== Proteins of N2O-respiring bacterial enrichment communities grown on acetate in chemostats (1 to 161 of 322) ==

Mixed bacterial communities were enriched in chemostats at low dilution rate on acetate as electron donor and nitrous oxide (N2O) as the sole electron acceptor. Enrichments were run under either acetate or N2O limitation to see which N2O reducers are selected. N2O reductase (NosZ) is the only known biological N2O sink and comes in two lineages, clades I and II. Proteins were identified against genes predicted from the communities' own metagenomes, so names are automated annotations and a single name can belong to several community members.

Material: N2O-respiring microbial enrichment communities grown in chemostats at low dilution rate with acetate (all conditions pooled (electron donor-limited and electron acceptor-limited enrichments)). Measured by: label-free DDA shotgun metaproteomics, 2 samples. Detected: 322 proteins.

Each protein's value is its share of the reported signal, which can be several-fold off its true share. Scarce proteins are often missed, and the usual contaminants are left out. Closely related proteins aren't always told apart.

gene_or_accession	protein_name	organism	amount (%)	detected_in
metaerg.pl	Nitrous-oxide reductase	s__Dechloromonas_hydrophilus_A len=764	42	2/2
metaerg.pl	Outer membrane porin protein 32	s__Dechloromonas_sp002842145 len=387	8.7	2/2
metaerg.pl	Acetyl-coenzyme A synthetase	s__Dechloromonas_hydrophilus len=654	4.8	2/2
metaerg.pl	hypothetical protein	s__Bdellovibrio_bacteriovorus_F len=357	3.3	2/2
metaerg.pl	Periplasmic binding protein	s__Dechloromonas_aromatica len=439	3	2/2
metaerg.pl	Succinate--CoA ligase	s__Dechloromonas_denitrificans len=386	3	2/2
metaerg.pl	Elongation factor G	s__66-26_sp001897745 len=697	3	2/2
metaerg.pl	Catalase	s__Comamonas_C_sp001724135 len=509	2.1	2/2
metaerg.pl	Alkyl hydroperoxide reductase C	s__Pseudomonas_E_sp002483005 len=187	1.8	2/2
metaerg.pl	Aconitate hydratase B	s__Dechloromonas_agitata len=869	1.5	2/2
metaerg.pl	Cytochrome C oxidase%2C cbb3-type%2C subunit III Cytochrome c	s__UBA2250_sp002347285 len=242	1.3	2/2
metaerg.pl	Elongation factor Tu	s__Bdellovibrio_bacteriovorus_B len=396	1.2	2/2
metaerg.pl	hydrolyase%2C tartrate alpha subunit/fumarate domain protein%2C Fe-S type hydrolyase%2C tartrate beta subunit/fumarate domain protein%2C Fe-S type	s__Azospira_oryzae len=510	1.1	2/2
metaerg.pl	Cytochrome C oxidase%2C cbb3-type%2C subunit III Cytochrome c	s__UTPRO2_sp002066955 len=103	1	2/2
metaerg.pl	Receptor family ligand binding region Periplasmic binding protein domain Periplasmic binding protein	s__Mycoplana_dimorpha len=447	0.97	2/2
metaerg.pl	Dihydrolipoyllysine-residue succinyltransferase component of 2-oxoglutarate dehydrogenase complex	s__Dechloromonas_sp002840765 len=412	0.91	2/2
metaerg.pl	hypothetical protein	UNKNOWN len=202	0.85	2/2
metaerg.pl	Periplasmic dipeptide transport protein	s__Pseudorhodobacter_aquimaris len=530	0.8	2/2
metaerg.pl	Putative NADH dehydrogenase/NAD(P)H nitroreductase Bcep18194_B1060	s__Sterolibacterium_denitrificans len=196	0.57	2/2
metaerg.pl	DNA-directed RNA polymerase subunit beta'	s__Dechloromonas_sp002425245 len=1403	0.53	2/2
metaerg.pl	DNA-directed RNA polymerase subunit beta	s__Dechloromonas_sp002470165 len=1427	0.5	2/2
metaerg.pl	reactive intermediate/imine deaminase	s__Marinospirillum_alkaliphilum len=422	0.5	2/2
metaerg.pl	Glutamate/glutamine/aspartate/asparagine-binding protein BztA	s__Pseudorhodobacter_wandonensis len=340	0.49	2/2
metaerg.pl	hypothetical protein	s__Thauera_phenylacetica len=449	0.44	2/2
metaerg.pl	Alpha-keto acid-binding periplasmic protein TakP	s__Azovibrio_sp002340095 len=366	0.44	2/2
metaerg.pl	Phosphate-binding protein PstS	s__Propionivibrio_aalborgensis len=344	0.44	2/2
metaerg.pl	Protein of unknown function (DUF2490) Outer membrane protein beta-barrel domain Outer membrane protein transport protein (OMPP1/FadL/TodX)	s__Zoogloea_sp002028455 len=431	0.43	2/2
metaerg.pl	Receptor family ligand binding region Periplasmic binding protein domain Periplasmic binding protein	s__Roseovarius_azorensis len=399	0.42	2/2
metaerg.pl			0.4	2/2
metaerg.pl	Bacterial extracellular solute-binding proteins%2C family 5 Middle	s__Pseudorhodobacter_ferrugineus len=566	0.39	2/2
metaerg.pl	Leu/Ile/Val-binding protein homolog 1	s__Roseovarius_sp002783205 len=365	0.38	2/2
metaerg.pl	Methyl-accepting chemotaxis protein III	s__Par-f-2_sp002863805 len=513	0.34	2/2
metaerg.pl	Pilin-like competence factor ComP	s__Thiocapsa_sp001499735 len=141	0.34	2/2
metaerg.pl	Substrate binding domain of ABC-type glycine betaine transport system	s__65-79_sp001896885 len=335	0.33	2/2
metaerg.pl	Tyrosine phenol-lyase	s__Thauera_chlorobenzoica len=482	0.33	2/2
metaerg.pl	Bacterial extracellular solute-binding proteins%2C family 5 Middle	s__SH-1_sp003008555 len=530	0.32	2/2
metaerg.pl	Enolase	s__Dechloromonas_sp002842345 len=427	0.32	2/2
metaerg.pl	Putative restriction endonuclease	s__Accumulibacter_aalborgensis len=190	0.31	2/2
metaerg.pl	Bacterial extracellular solute-binding protein%2C family 7	s__Roseovarius_sp003072125 len=340	0.3	2/2
metaerg.pl	Tripartite tricarboxylate transporter family receptor	s__NCEA01_sp002280515 len=370	0.29	2/2
metaerg.pl	Nitrogen regulatory protein P-II	s__Thauera_linaloolentis len=112	0.25	2/2
metaerg.pl	Nitrous-oxide reductase	s__Litoreibacter_ascidiaceicola len=644	0.24	2/2
metaerg.pl	Meso-diaminopimelate D-dehydrogenase	s__Pseudomonas_A_saudiphocaensis len=328	0.24	2/2
metaerg.pl	Elongation factor Tu	s__Acidovorax_B_sp002176815 len=396	0.24	2/2
metaerg.pl	Aspartate ammonia-lyase	s__Comamonas_sp002501455 len=465	0.23	2/2
metaerg.pl	hypothetical protein	s__Rhodobacter_D_sp002422085 len=341	0.23	2/2
metaerg.pl	Aspartate-semialdehyde dehydrogenase	s__Dechloromonas_sp002440665 len=377	0.23	2/2
metaerg.pl	Phosphate-selective porin O and P	s__Bdellovibrio_sp000786105 len=346	0.22	2/2
metaerg.pl	TonB-linked outer membrane protein%2C SusC/RagA family TonB-dependent outer membrane receptor%2C SusC/RagA subfamily%2C signature region	s__Flavobacterium_filum len=1060	0.19	2/2
metaerg.pl	Methyltransferase domain Methyltransferase domain Met-10+ like-protein	s__Fibrobacter_A_sp002797675 len=257	0.18	2/2
metaerg.pl	NMT1/THI5 like Bacterial extracellular solute-binding proteins%2C family 3	s__Pseudorhodobacter_antarcticus len=269	0.18	2/2
metaerg.pl	Elongation factor Tu	s__Marinicaulis_sp002704915 len=391	0.17	2/2
metaerg.pl		s__Propionivibrio_sp003249625 len=559	0.16	2/2
metaerg.pl	Aldehyde reductase YahK	s__Dechloromonas_sp002396525 len=351	0.15	2/2
metaerg.pl	Hexameric tyrosine-coordinated heme protein (HTHP)	s__Thiopseudomonas_denitrificans len=76	0.15	2/2
metaerg.pl	Bacterioferritin	s__Gemmobacter_caeni len=161	0.15	2/2
metaerg.pl	Cell shape-determining protein MreB	s__Dechloromonas_sp002345845 len=347	0.14	2/2
metaerg.pl	Chemotaxis protein CheY	s__Rhodoferax_sp002786915 len=158	0.13	2/2
metaerg.pl		s__Brocadia_caroliniensis len=241	0.12	2/2
metaerg.pl	hypothetical protein	s__Bdellovibrio_bacteriovorus_C len=330	0.12	2/2
metaerg.pl	DSBA-like thioredoxin domain Thioredoxin-like domain Thioredoxin Thioredoxin	s__Bdellovibrio_bacteriovorus_E len=260	0.12	2/2
metaerg.pl	UDP-2-acetamido-2-deoxy-3-oxo-D-glucuronate aminotransferase	s__Pseudomonas_E_sp002741105 len=362	0.11	2/2
metaerg.pl	CarboxypepD_reg-like domain Carboxypeptidase regulatory-like domain	s__Stenotrophomonas_sp002836635 len=1070	0.11	2/2
metaerg.pl	hypothetical protein	s__Geobacter_A_sp003499925 len=162	0.11	2/2
metaerg.pl	Bacterial extracellular solute-binding proteins%2C family 3	s__Hoeflea_sp001011155 len=266	0.11	2/2
metaerg.pl	Sulfate adenylyltransferase subunit 2	s__Azospira_sp003112695 len=313	0.11	2/2
metaerg.pl	Methyl-accepting chemotaxis protein (MCP) signalling domain	s__Azovibrio_restrictus len=535	0.1	2/2
metaerg.pl	Universal stress protein MJ0531	s__Lysobacter_concretionis len=144	0.1	2/2
metaerg.pl	Bacterial extracellular solute-binding proteins%2C family 3	s__Pannonibacter_carbonis len=274	0.098	2/2
metaerg.pl	TonB-dependent Receptor Plug Domain TonB dependent receptor	s__Lysobacter_B_tolerans len=917	0.086	2/2
metaerg.pl	Bacterial extracellular solute-binding proteins%2C family 5 Middle	s__Limimaricola_pyoseonensis len=505	0.085	2/2
metaerg.pl	Bacterial extracellular solute-binding protein Bacterial extracellular solute-binding protein	s__Roseivivax_A_roseus len=437	0.085	2/2
metaerg.pl	hypothetical protein	s__Chromobacterium_vaccinii len=260	0.083	2/2
metaerg.pl		s__D...	0.082	2/2
metaerg.pl	Acetoacetyl-CoA reductase	s__Gemmobacter_aquatilis len=241	0.08	2/2
metaerg.pl	hypothetical protein	s__Soonwooa_buanensis len=165	0.08	2/2
metaerg.pl	Nitrite reductase	s__UBA11164_sp002420085 len=692	0.08	2/2
metaerg.pl	hypothetical protein	s__Thauera_aminoaromatica len=190	0.076	2/2
metaerg.pl	Nucleoid-associated protein Daro_0807	s__UBA1934_sp002337055 len=107	0.074	2/2
metaerg.pl	Temperature acclimation protein B	s__Stenotrophomonas_pictorum len=69	0.074	2/2
metaerg.pl	Trigger factor	s__UBA6796_sp002452815 len=444	0.07	2/2
metaerg.pl	sn-glycerol-3-phosphate-binding periplasmic protein UgpB	s__Jannaschia_faecimaris len=437	0.07	2/2
metaerg.pl	Probable UTP--glucose-1-phosphate uridylyltransferase YngB	s__Malikia_granosa len=290	0.068	2/2
metaerg.pl	Aconitate hydratase A	s__QY30_sp002356635 len=918	0.066	2/2
metaerg.pl	NMT1/THI5 like Bacterial extracellular solute-binding proteins%2C family 3	s__Paracoccus_solventivorans len=271	0.062	2/2
metaerg.pl	Periplasmic binding proteins and sugar binding domain of LacI family Periplasmic binding protein-like domain Periplasmic binding protein domain	s__Granulosicoccus_antarcticus len=315	0.062	2/2
metaerg.pl	hypothetical protein	s__Xanthomonas_A_sacchari len=246	0.06	2/2
metaerg.pl	hypothetical protein	s__Bdellovibrio_bacteriovorus len=163	0.059	2/2
metaerg.pl	3-ketoacyl-CoA thiolase	s__Dechloromonas_sp002840785 len=398	0.059	2/2
metaerg.pl	Acetyl-coenzyme A synthetase	s__Aquimonas_voraii len=647	0.059	2/2
metaerg.pl	Ligated ion channel L-glutamate- and glycine-binding site Bacterial extracellular solute-binding proteins%2C family 3	s__Geobacter_C_sp002423105 len=264	0.057	2/2
metaerg.pl	Ribosomal silencing factor RsfS	s__Azoarcus_A_sp000349945 len=122	0.056	2/2
metaerg.pl	Acetyl-CoA acetyltransferase	s__Thioclava_atlantica len=99	0.056	2/2
metaerg.pl	Elongation factor Tu	s__Ferruginibacter_sp001898465 len=395	0.056	2/2
metaerg.pl	Malate dehydrogenase	s__Lysobacter_B_sp002798295 len=327	0.056	2/2
metaerg.pl	30S ribosomal protein S1	s__Bdellovibrio_bacteriovorus_D len=598	0.053	2/2
metaerg.pl	hypothetical protein	s__UBA12471_sp001768735 len=1069	0.053	2/2
metaerg.pl	NMT1/THI5 like Bacterial extracellular solute-binding proteins%2C family 3	s__Halocynthiibacter_B_arcticus len=268	0.053	2/2
metaerg.pl	hypothetical protein	s__UBA9464_sp003445095 len=188	0.051	2/2
metaerg.pl	hypothetical protein	s__UBA2250_sp002347405 len=310	0.049	2/2
metaerg.pl	TonB-dependent Receptor Plug Domain TonB dependent receptor	s__Luteimonas_sp002307375 len=763	0.049	2/2
metaerg.pl	Superoxide dismutase	s__Defluviimonas_denitrificans len=199	0.048	2/2
metaerg.pl	CRISPR system Cmr endoribonuclease Cmr4	s__Sulfuricella_sp002784065 len=297	0.046	2/2
metaerg.pl	Probable D%2CD-dipeptide transport system permease protein DdpB	s__Devosia_limi len=355	0.045	2/2
metaerg.pl	dTDP-4-dehydrorhamnose 3%2C5-epimerase	s__Propionivibrio_dicarboxylicus len=180	0.044	2/2
metaerg.pl	Major cold shock protein CspA	s__Silanimonas_sp003449515 len=69	0.044	2/2
metaerg.pl	29 kDa ribonucleoprotein%2C chloroplastic	s__Bdellovibrio_sp002381805 len=112	0.044	2/2
metaerg.pl	Catalase	s__Sphingobium_sp000588875 len=487	0.043	2/2
metaerg.pl	Substrate binding domain of ABC-type glycine betaine transport system	s__Pseudaminobacter_soli len=334	0.043	2/2
metaerg.pl	UDP-glucuronic acid decarboxylase 3	s__Pseudomonas_F_otitidis len=329	0.042	2/2
metaerg.pl	Bacterial extracellular solute-binding protein Bacterial extracellular solute-binding protein	s__Paracoccus_sp002901215 len=358	0.042	2/2
metaerg.pl		s__Pontibaca_methylaminivorans len=335	0.042	2/2
metaerg.pl	DNA-binding protein HU-beta	s__Silanimonas_lenta len=90	0.039	2/2
metaerg.pl	Azurin	s__Stenotrophomonas_rhizophila len=149	0.038	2/2
metaerg.pl	General L-amino acid-binding periplasmic protein AapJ	s__Aquamicrobium_sp001427285 len=342	0.038	2/2
metaerg.pl	choline ABC transporter%2C periplasmic binding protein	s__SZUA-611_sp003249215 len=308	0.035	2/2
metaerg.pl	Receptor family ligand binding region Periplasmic binding protein domain Periplasmic binding protein	s__Aquamicrobium_A_aerolatum len=402	0.034	2/2
metaerg.pl	FlgO protein	s__Methyloversatilis_discipulorum len=190	0.034	2/2
metaerg.pl	FmdE%2C Molybdenum formylmethanofuran dehydrogenase operon	s__Nitrosomonas_eutropha_A len=207	0.034	2/2
metaerg.pl	Leu/Ile/Val-binding protein homolog 1	s__Aquamicrobium_A_sp001014615 len=205	0.034	2/2
metaerg.pl	efflux transporter%2C RND family%2C MFP subunit	s__Albidiferax_koreense len=300	0.034	2/2
metaerg.pl	Single-stranded DNA-binding protein	s__Thioclava_sediminum len=166	0.034	2/2
metaerg.pl	type VI secretion protein%2C EvpB/VC_A0108 family	s__Puniceibacterium_sp001038505 len=501	0.033	2/2
metaerg.pl	peptidoglycan-associated lipoprotein type VI secretion system peptidoglycan-associated domain	s__UBA3376_sp002359055 len=601	0.032	2/2
metaerg.pl		s__Paracoccus_seriniphilus len=338	0.032	2/2
metaerg.pl	hypothetical protein	s__SCN-69-89_sp001898645 len=256	0.031	2/2
metaerg.pl	Protein-glutamate methylesterase/protein-glutamine glutaminase 2	s__Sulfuritalea_sp001828935 len=357	0.03	2/2
metaerg.pl	Type VI secretion system effector%2C Hcp	s__Yoonia_sediminilitoris len=162	0.03	2/2
metaerg.pl	Hemerythrin HHE cation binding domain	s__UBA3588_sp002840095 len=172	0.029	2/2
metaerg.pl	Chemotaxis protein CheW	s__Azoarcus_C_communis len=183	0.028	2/2
metaerg.pl	Elongation factor Tu	s__Segetibacter_koreensis len=395	0.028	1/2
metaerg.pl	Bacterial extracellular solute-binding proteins%2C family 5 Middle	s__Mesorhizobium_sp000425965 len=530	0.028	2/2
metaerg.pl		s__De...	0.028	2/2
metaerg.pl	Putative rhizopine-binding protein	s__Paracoccus_versutus len=309	0.028	2/2
metaerg.pl	Nitrous-oxide reductase	s__Ruegeria_arenilitoris len=638	0.027	2/2
metaerg.pl	efflux transporter%2C RND family%2C MFP subunit	s__Sulfuritalea_hydrogenivorans len=329	0.027	2/2
metaerg.pl	Single-stranded DNA-binding protein	s__Rhodobacter_D_veldkampii len=166	0.027	2/2
metaerg.pl	Ethylbenzene dehydrogenase	s__2-02-FULL-38-15-A_sp001797335 len=282	0.027	2/2
metaerg.pl	Leu/Ile/Val-binding protein homolog 3	s__Shinella_sp001713395 len=380	0.026	2/2
metaerg.pl	Oxidoreductase FAD-binding domain Oxidoreductase NAD-binding domain	s__Roseovarius_pacificus len=221	0.026	2/2
metaerg.pl	Periplasmic binding proteins and sugar binding domain of LacI family Periplasmic binding protein domain	s__Octadecabacter_sp003072065 len=316	0.026	2/2
metaerg.pl	hypothetical protein	s__Thauera_butanivorans len=297	0.026	2/2
metaerg.pl	Alkyl hydroperoxide reductase C	s__Simplicispira_A_sp001724785 len=187	0.025	2/2
metaerg.pl	UDP-2-acetamido-3-amino-2%2C3-dideoxy-D-glucuronate N-acetyltransferase	s__CD01_sp002894305 len=191	0.025	2/2
metaerg.pl	Type VI secretion system effector%2C Hcp	s__Roseovarius_sp000152845 len=180	0.024	2/2
metaerg.pl	TonB-linked outer membrane protein%2C SusC/RagA family TonB-dependent outer membrane receptor%2C SusC/RagA subfamily%2C signature region	s__Chryseobacterium_A_sp002426785 len=1014	0.024	2/2
metaerg.pl	hypothetical protein	s__UBA8801_sp003505795 len=107	0.023	2/2
metaerg.pl	hypothetical protein	s__Ferriphaselus_amnicola len=220	0.022	2/2
metaerg.pl	Elongation factor Tu	s__Chryseobacterium_A_palustre len=395	0.022	2/2
metaerg.pl	hypothetical protein	s__Pseudomonas_A_stutzeri_T len=252	0.021	2/2
metaerg.pl	Biopolymer transport protein ExbB	s__Arenimonas_metalli len=274	0.02	2/2
metaerg.pl	Substrate binding domain of ABC-type glycine betaine transport system	s__Thioclava_arenosa len=332	0.02	2/2
metaerg.pl	Glutamate-pyruvate aminotransferase AlaA	s__Acidovorax_C_caeni len=411	0.02	2/2
metaerg.pl	hypothetical protein	s__Azoarcus_A_sp001190925 len=198	0.02	2/2
metaerg.pl	4Fe-4S single cluster domain Radical SAM superfamily	s__Chromobacterium_subtsugae len=370	0.019	2/2
metaerg.pl	Bacterial extracellular solute-binding protein Bacterial extracellular solute-binding protein	s__Thioclava_indica len=411	0.018	2/2
metaerg.pl	hypothetical protein	s__Nitratireductor_sp003296175 len=438	0.017	2/2
metaerg.pl	Protein of unknown function (DUF1778)	s__Alicycliphilus_denitrificans len=88	0.017	2/2
metaerg.pl	PIN domain	s__UBA2334_sp002344885 len=140	0.017	2/2
metaerg.pl	Sulfite oxidase%2C mitochondrial	s__Paracoccus_sphaerophysae len=435	0.016	2/2
metaerg.pl	Oxidoreductase family%2C NAD-binding Rossmann fold Oxidoreductase family%2C C-terminal alpha/beta domain	s__Bordetella_B_sp000382185 len=352	0.016	2/2

Nitrous-oxide reductase dominates, as expected for communities that respire N2O. Acetyl-coenzyme A synthetase, succinate--CoA ligase, aconitate hydratase and many periplasmic substrate-binding proteins are also prominent, consistent with acetate assimilation and substrate-limited growth. Repeated names such as elongation factor Tu and nitrous-oxide reductase at several ranks most likely come from different organisms in the community.